## Glycine max I1JGU2 – 5'-deoxynucleotidase

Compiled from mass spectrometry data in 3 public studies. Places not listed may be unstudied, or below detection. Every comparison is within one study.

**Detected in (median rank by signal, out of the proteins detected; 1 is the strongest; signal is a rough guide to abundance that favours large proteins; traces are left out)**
seed: #2300 of 3500 (1 study)
alternative protein food: #2800 of 4300 (1 study)
leaf: #4300 of 7200 (1 study)